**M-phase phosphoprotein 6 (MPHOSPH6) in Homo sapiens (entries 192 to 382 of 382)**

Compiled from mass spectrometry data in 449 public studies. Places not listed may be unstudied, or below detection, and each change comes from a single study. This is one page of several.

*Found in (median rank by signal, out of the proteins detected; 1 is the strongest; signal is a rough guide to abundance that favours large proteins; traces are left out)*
H9 embryonic stem cells	rank 3200 of 4600 (1 study)
fibroblasts (Homo sapiens with human cytomegalovirus)	rank 3800 of 6600 (1 study)
urothelial cells (Homo sapiens with BK polyomavirus)	rank 4100 of 7500 (1 study)
LS180 cells	rank 4900 of 11000 (1 study)
tumor pericytes	rank 3500 of 5600 (1 study)
Caco-2 cells (Homo sapiens with Severe acute respiratory syndrome coronavirus 2)	rank 4100 of 7400 (1 study)
dermal microvascular endothelial cells	rank 3800 of 6500 (1 study)
pericytes (Homo sapiens with Severe acute respiratory syndrome coronavirus 2)	rank 3800 of 6500 (1 study)
MDA-MB-468 cells	rank 3900 of 6700 (3 studies, 3800 to 6200)
gastric cancer cell lines	rank 4100 of 7500 (1 study)
breast	rank 3600 of 5900 (1 study)
EA.hy926 cells	rank 4200 of 7900 (2 studies, 4100 to 4300)
PSN1 cells	rank 4500 of 8900 (1 study)
aortic endothelial cells	rank 4400 of 8600 (1 study)
HPAF-II cells	rank 3400 of 4900 (1 study)
iPSC-derived neural cells	rank 4400 of 8300 (1 study)
SK-N-BE(2) cells	rank 3900 of 6600 (2 studies, 3200 to 4600)
SU.86.86 cells	rank 4300 of 7900 (1 study)
Calu-3 cells	rank 4100 of 7400 (1 study)
U-87 MG cells	rank 4300 of 7900 (2 studies, 4200 to 4300)
urothelial cells	rank 4200 of 7500 (1 study)
Ramos cells	rank 4000 of 6800 (1 study)
NCI-H1568 cells	rank 4100 of 7200 (1 study)
jejunal enteroids	rank 4000 of 6700 (1 study)
GSC456 glioblastoma stem cells	rank 4100 of 7000 (1 study)
SaOS-2 cells	rank 4100 of 7000 (1 study)
N/TERT-1 keratinocytes	rank 4100 of 6900 (1 study)
neural stem cells	rank 4500 of 8400 (2 studies, 4500 to 4600)
brain endothelial cells	rank 4600 of 8500 (1 study)
KG-1a cells	rank 3800 of 6000 (1 study)
lung endothelial cells	rank 4600 of 8500 (1 study)
HUVEC	rank 4600 of 8500 (3 studies, 3800 to 5500)
cultured cancer cells	rank 4600 of 8300 (1 study)
pericytes (Homo sapiens with Human immunodeficiency virus 1 with Severe acute respiratory syndrome coronavirus 2)	rank 4000 of 6500 (1 study)
GAMG cells	rank 4200 of 7000 (2 studies, 3700 to 4600)
UM-UC-3 cells	rank 3600 of 5200 (1 study)
aortic smooth muscle cells	rank 3600 of 5300 (1 study)
KYSE-270 cells	rank 4600 of 8300 (1 study)
RS4;11 cells	rank 3900 of 5800 (1 study)
ovarian clear cell carcinoma cells	rank 4000 of 6100 (1 study)
Jurkat cells	rank 4200 of 6800 (11 studies, middle half 3000 to 4400)
MV4-11 cells	rank 4200 of 6700 (5 studies, 2700 to 4400)
NB4 cells	rank 3900 of 6000 (1 study)
HaCaT cells	rank 4700 of 8400 (3 studies, 2100 to 5700)
endothelial colony forming cells	rank 4700 of 8300 (1 study)
OVCAR-3 cells	rank 4800 of 8700 (2 studies, 3600 to 6000)
iPSC-derived cardiac cells	rank 4200 of 6800 (1 study)
LS174T cells	rank 4000 of 6000 (1 study)
OECM-1 cells	rank 4200 of 6700 (1 study)
colorectal tumor	rank 5100 of 10000 (1 study)
kidney endothelial cells	rank 4800 of 8500 (1 study)
1321N1 cells	rank 5400 of 11000 (1 study)
T47D cells	rank 4100 of 6200 (2 studies, 3700 to 4500)
colon goblet cells	rank 4300 of 6800 (1 study)
transplanted colon organoids	rank 4300 of 6700 (1 study)
Calu-3 cells (Homo sapiens with Severe acute respiratory syndrome coronavirus 2)	rank 4500 of 7400 (1 study)
foreskin fibroblasts	rank 4400 of 7200 (1 study)
medulloblastoma tumor	rank 4800 of 8300 (1 study)
OCI-AML5 cells	rank 4000 of 5900 (1 study)
hTERT RPE-1 cells	rank 4400 of 7100 (3 studies, 2500 to 4600)
liver endothelial cells	rank 4800 of 8400 (1 study)
EOL-1 cells	rank 4000 of 5900 (1 study)
cardiac endothelial cells	rank 4800 of 8400 (1 study)
renal proximal tubular epithelial cells	rank 4600 of 7500 (1 study)
renal proximal tubular epithelial cells (Homo sapiens with BK polyomavirus)	rank 4600 of 7500 (1 study)
HEL92.1.7 cells	rank 4100 of 5800 (1 study)
NCI-H929 cells	rank 5000 of 8500 (1 study)
RD cells	rank 4700 of 7700 (2 studies, 3200 to 6200)
iPSC-derived neuronal cells	rank 4700 of 7600 (1 study)
IMR-90 cells	rank 4700 of 7500 (1 study)
articular chondrocytes	rank 4600 of 7200 (1 study)
Flp-In T-REx 293 cells	rank 5000 of 8300 (1 study)
SK-MEL-28 cells	rank 5700 of 11000 (1 study)
DAOY cells	rank 4600 of 7000 (1 study)
AsPC-1 cells	rank 4500 of 6700 (1 study)
pericytes	rank 4400 of 6500 (1 study)
enteroids	rank 4400 of 6300 (1 study)
pancreas	rank 4300 of 6200 (1 study)
breast tumor	rank 4500 of 6700 (1 study)
MOLM-13 cells	rank 4800 of 7600 (2 studies, 4100 to 5500)
medulloblastoma	rank 4800 of 7700 (2 studies, 4700 to 5000)
CD34+ hematopoietic stem/progenitor cells	rank 4600 of 7000 (1 study)
iPSC-derived midbrain progenitor cells	rank 4600 of 6700 (1 study)
glioblastoma cells	rank 5200 of 8700 (2 studies, 4500 to 5900)
pancreatic tumor	rank 5100 of 8200 (2 studies, 4600 to 5600)
LPS141 cells	rank 4600 of 6600 (1 study)
blood outgrowth endothelial cells	rank 5200 of 8300 (1 study)
SW1463 cells	rank 5300 of 8600 (1 study)
ovarian tumor	rank 5500 of 8900 (1 study)
kidney tubular epithelial cells	rank 5600 of 9200 (1 study)
Ewing sarcoma cells	rank 5000 of 7300 (1 study)
LS1034 cells	rank 5200 of 7900 (1 study)
KBM-7 cells	rank 5200 of 7500 (1 study)
fibroblasts (Homo sapiens with Murine respirovirus)	rank 5100 of 7300 (1 study)
iPSC-derived macrophages	rank 6000 of 9100 (1 study)

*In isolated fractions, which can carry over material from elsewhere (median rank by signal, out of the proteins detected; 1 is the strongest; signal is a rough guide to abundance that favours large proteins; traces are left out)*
HEK293 cells, Sarkosyl-soluble fraction	rank 640 of 3300 (1 study)
U2OS cells, microtubule-enriched residue	rank 740 of 2800 (1 study)
HEK293 cells, chromatin	rank 1100 of 4500 (1 study)
HEK293 cells, nucleoplasm	rank 1000 of 4000 (1 study)
U2OS cells, nucleus	rank 920 of 3100 (1 study)
BEAS-2B cells, nucleus	rank 1100 of 3600 (1 study)
HEK293T cells, microsomes	rank 1700 of 6400 (1 study)
fibroblasts, nucleus	rank 1800 of 6600 (1 study)
fibroblasts, nucleus (Homo sapiens with Murine respirovirus)	rank 1800 of 6600 (1 study)

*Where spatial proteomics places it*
nucleus	NCI-H1568 cells, NCI-H1975 cells, NCI-H2009 cells, NCI-H727 cells, Flp-In 293 cells, U2OS cells, iNeurons, CFBE41o- cells
high-density nucleosol, including ribosome	HCC827 cells, MCF7 cells, NCI-H322 cells, U251 cells

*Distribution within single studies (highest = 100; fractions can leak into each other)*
autonomic ganglia cancer cell lines 100, bone cancer cell lines 86, haematopoietic and lymphoid cancer cell lines 78, urinary tract cancer cells 78, down to thyroid cancer cells 35
embryoid bodies 100, induced pluripotent stem cells 87, foreskin fibroblasts 43
SU.86.86 cells 100, KYSE-270 cells 74, TT cells 23, COR-L24 cells 15
Huh7 cells 100, SNU-182 cells 98, HuH-1 cells 89, Hep3B cells 84, down to PLC/PRF/5 cells 47
K562 cells 100, BLM cells 93, SK-MEL-147 cells 91, Jurkat cells 64, down to LPS141 cells 41
Panc 10.05 cells 100, SW1990 cells 88, PANC-1 cells 46, HPAC cells 46, down to MIA PaCa-2 cells 39
fractions of HEK293T cells: microsomes 100, whole 74, SEC61b-positive ER membrane vesicles 54

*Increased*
human A375 melanoma cells; gemcitabine (20 nM, 24 h) vs untreated: 1.9x (n=3)
human A375 melanoma cells; vemurafenib (24 h) vs untreated: 1.6x (n=3)
human HEK293T cells; cPDS vs untreated: 1.6x (n=5)
human induced pluripotent stem cells 201B7 vs human dermal fibroblasts HDF1388 in culture; iPSC 201B7 vs parental dermal fibroblasts: 2.4x (n=3)
human iPSC-derived (KOLF2.1J) neurons differentiated for 21 days; HSV-1 (MOI 1, 5 days) vs mock infection: 1.6x (n=3)
human Ff-I01 iPSCs differentiated into hepatocyte-like cells in 2D culture; day 7 of differentiation vs day 0 iPSCs: 1.7x (n=3)
human K029A melanoma cells; chronic BRAF-inhibitor resistant vs parental, both DMSO-treated: 1.8x (n=3)
tissue-engineered human veins; reconditioning with whole blood vs decellularized: 1.8x (n=15)

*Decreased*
human 22Rv1 prostate cancer cells vs human RWPE-1 benign prostate epithelial cells; 22Rv1 prostate cancer cells vs benign RWPE-1 cells, both in MEM: 1.5x (n=3)
human A673 Ewing sarcoma cells with doxycycline-inducible EWSR1-FLI1 shRNA; doxycycline-induced EWSR1-FLI1 knockdown vs untreated: 1.7x (n=3)
human ASC/TERT1 adipose-derived mesenchymal stem cells carrying an empty vector; osteogenic induction for 14 days vs growth medium (day 0), mock control cells: 1.5x (n=3)
human HEK293T cells; MG132 vs DMSO in complete medium: 1.7x (n=4)
human HEK293T cells; MG132 vs DMSO in cysteine-free medium: 1.7x (n=4)
human HL-60 acute myeloid leukemia cells; venetoclax-azacitidine resistant subline vs parental: 1.6x (n=4)
human HT-1080 fibrosarcoma cells; miR-940 overexpression vs control pre-miR transfection: 1.8x (n=4)
human hTERT RPE-1 retinal pigment epithelial cells; ionizing radiation-induced senescence vs proliferating cells: 3.2x (n=4)
NP-40-soluble fraction of human IMR90 lung fibroblasts; replicative senescent vs proliferative, both ATP-supplemented: 1.6x (n=4)
total lysate of human IMR90 lung fibroblasts; replicative senescent vs proliferative: 1.6x (n=4)
proliferative early-passage human IMR90 lung fibroblasts; serum starvation (0.01% FBS, 1 day) vs complete medium: 1.6x (n=3)
human hiPSC-derived Ngn2-induced neurons vs human hiPSCs; Ngn2-induced neurons (18 days) vs hiPSCs: 3.1x (n=2)
H9 human embryonic stem cells differentiating into induced neurons by NGN2 induction; day 1 vs day 0 of neuronal differentiation: 1.5x (n=2)
H9 human embryonic stem cells differentiating into induced neurons by NGN2 induction; day 2 vs day 0 of neuronal differentiation: 1.4x (n=2)
H9 human embryonic stem cells differentiating into induced neurons by NGN2 induction; day 4 vs day 0 of neuronal differentiation: 1.3x (n=2)
H9 human embryonic stem cells differentiating into induced neurons by NGN2 induction; day 6 vs day 0 of neuronal differentiation: 1.4x (n=2); this study has 3 more such comparisons
human iPSC-derived cells carrying doxycycline-inducible NGN2, cultured feeder-free; day 7 of neuronal induction vs undifferentiated iPSCs: 2.3x (n=3)
human iPSC-derived cells carrying doxycycline-inducible NGN2, cultured feeder-free; day 14 of neuronal induction vs undifferentiated iPSCs: 2.6x (n=3)
human iPSC-derived cardiomyocytes; day 60 vs day 5 of maturation, cTnC D65A mutant: 7.9x (n=3)
human induced pluripotent stem cells differentiated into keratinocytes in culture; day 17 of differentiation vs day 0: 2.7x (n=5)
human KOLF2.1J iPSCs differentiated into neurons in culture; day 7 of neuronal differentiation vs undifferentiated iPSCs: 2.5x (n=5)
human KOLF2.1J iPSCs differentiated into neurons in culture; day 10 of neuronal differentiation vs undifferentiated iPSCs: 2.1x (n=5)
human KOLF2.1J iPSCs differentiated into neurons in culture; day 14 of neuronal differentiation vs undifferentiated iPSCs: 2.9x (n=5)
human KOLF2.1J iPSCs differentiated into neurons in culture; day 21 of neuronal differentiation vs undifferentiated iPSCs: 4.4x (n=5)
human Ff-I01 iPSCs differentiated into hepatocyte-like cells in 2D culture; day 21 of differentiation vs day 0 iPSCs: 1.8x (n=3)
human jejunal enteroids derived from adult stem cells; apical-out suspension culture vs Matrigel culture, both in differentiation medium for 6 days: quantified only in Matrigel enteroids (n=4)
NP-40-soluble proteins of human K562 cells; heat shock (0 h recovery) vs mock shock: 1.4x (n=3)
immortalized human KM155C25 skeletal muscle satellite cells; differentiation day 3 (72 h) vs proliferating myoblasts (day -1): 1.3x (n=3)
immortalized human KM155C25 skeletal muscle satellite cells; differentiation day 4 (96 h) vs proliferating myoblasts (day -1): 1.3x (n=3)
human LNCaP prostate cancer cells vs human RWPE-1 benign prostate epithelial cells; LNCaP prostate cancer cells vs benign RWPE-1 cells, both in MEM: 1.6x (n=3)
human LNCaP cells grown in charcoal-stripped serum medium; 10 nM R1881 vs ethanol vehicle: 1.8x (n=3)
human LUHMES cells differentiated towards neurons in culture; day 15 of differentiation vs day 0, wild type: 2.2x (n=3)
human MCF10A cells; TGF-β1 (10 days) vs untreated: 1.4x (n=2)
human MDA-MB-231 breast cancer cells; palbociclib (7 days) vs DMSO, in serum-containing medium: 2.1x (n=2)
human MDA-MB-231 breast cancer cells; palbociclib (7 days) vs DMSO, serum-free medium for the last 24 h: 2.1x (n=3)
pancreatic cells differentiated in vitro from human embryonic stem cell line HUES8; day 59 duct-like organoids vs day 13 pancreatic progenitors: 1.4x (n=3)
human PC3 prostate cancer cells vs human RWPE-1 benign prostate epithelial cells; PC3 prostate cancer cells vs benign RWPE-1 cells, both in MEM: 2.1x (n=3)
human ReNcell neural stem cells differentiated into neurons; day 3 vs day 0 of neuronal induction, 2D culture: 1.5x (n=2)
human ReNcell neural stem cells differentiated into neurons; day 8 vs day 0 of neuronal induction, 2D culture: 2.3x (n=2)
human ReNcell neural stem cells differentiated into neurons; day 18 vs day 0 of neuronal induction, 2D culture: 3x (n=2)
human ReNcell neural stem cells differentiated into neurons; day 3 vs day 0 of neuronal induction, 3D culture: 1.6x (n=2); this study has 2 more such comparisons
human RPE1 cells arrested in G1 with palbociclib; palbociclib 6 days vs 2 days: 1.4x (n=3)
human RPE1 cells arrested in G1 with palbociclib; palbociclib alone (enlarged) vs palbociclib plus Torin1 for 6 days: 1.3x (n=3)
human U-2 OS osteosarcoma cells; 32 °C vs 37 °C in non-silencing control cells: 2x (n=4)
human WI-38 fibroblast cells; aging vs control: 2.7x

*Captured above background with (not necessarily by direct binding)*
RNA pull-downs from nuclear extract of human cultured cells; modified AMANZI A RNA pull-down vs sense control RNA pull-down: quantified only in AMANZI A modified (n=3)
tagged-bait pull-downs from human Flp-In T-REx 293 cells; ADAR1 p110 wild-type bait vs GFP control bait, no interferon: quantified only in p110 WT untreated (n=3)
tagged-bait pull-downs from human Flp-In T-REx 293 cells; ADAR1 p150 wild-type bait vs GFP control bait, no interferon: quantified only in p150 WT untreated (n=2)
tagged-bait pull-downs from human Flp-In T-REx 293 cells; ADAR1 p110 wild-type bait vs GFP control bait, interferon treated: quantified only in p110 WT IFN (n=3)
tagged-bait pull-downs from human Flp-In T-REx 293 cells; ADAR1 p150 wild-type bait vs GFP control bait, interferon treated: quantified only in p150 WT IFN (n=3)
anti-IGF2BP3 or control IgG immunoprecipitates from human HCT116 cells; anti-IGF2BP3 pull-down vs control IgG, DMSO vehicle: 22x (n=3)
streptavidin-bead pull-downs from human HEK293T cell lysate; nucleosome pull-down vs empty beads: 16x (n=3)
streptavidin-bead pull-downs from human HEK293T cell lysate; chromatosome (unmodified H1.2) pull-down vs empty beads: 10x (n=3)
anti-FLAG pull-downs from human HEK293T cells transfected with N-terminal Strep-Flag-tagged constructs; CEP70 CC1-2 fragment pull-down vs RAF1 control pull-down: quantified only in CEP70 CC1-2 (n=6)
anti-FLAG pull-downs from human HEK293T cells; FLAG-SpCas9 wild type pull-down vs FLAG empty vector: quantified only in Cas9 WT (n=3)

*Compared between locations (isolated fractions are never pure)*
Homo sapiens CD4+ T cells; nucleus vs cytosol, resting cells: 2.1x higher (n=3)
Homo sapiens cultured cells; nucleus vs cytoplasm in mock-infected cells: 46x higher (n=4)
Homo sapiens; fibroblasts vs iPSCs: 2x lower (n=3)
Homo sapiens HEK293F cells; nuclear fraction vs cytoplasmic fraction: 7.5x higher (n=4)
Homo sapiens; hSYN1::dTomato+ neurons vs SOX2::EGFP+ progenitors at day 40: 1.4x lower (n=3)

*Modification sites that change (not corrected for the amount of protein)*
S110 phosphorylation (Q99547): human HMEC-1 microvascular endothelial cells; cardiac progenitor cell EVs (30 min) vs PBS: 2x higher (n=3)
S110 phosphorylation (Q99547): human SW-480 colorectal adenocarcinoma cells; LB-100 (4 µM, 12 h) vs untreated: 1.9x lower (n=4)
T147 phosphorylation (Q99547): human 5637 bladder cancer cells; hypoxia and glucose deprivation vs normoxia and glucose-replete: 2.2x lower (n=3)
T147 phosphorylation (Q99547): human NCI-H358 lung cancer cells; MRTX1257 (24 h) vs DMSO: 1.6x lower (n=4)
T147 phosphorylation (Q99547): human Jurkat T cells; activation for 6 h vs unstimulated: 1.5x lower (n=3)
T147 phosphorylation (Q99547): human MIA PaCa-2 pancreatic cancer cells; MRTX1257 (24 h) vs DMSO: 1.8x lower (n=4)
T147 phosphorylation (Q99547): human PANC-1 pancreatic carcinoma cells; vvDD-IL2 vaccinia virus infection vs mock: 1.4x lower (n=4)
T147 phosphorylation (Q99547): human pluripotent stem cells differentiating into cerebral organoids; 4 days vs 0 min of differentiation: 1.5x lower (n=4)
T147 phosphorylation (Q99547): human pluripotent stem cells differentiating into cerebral organoids; 8 days vs 0 min of differentiation: 1.8x lower (n=4)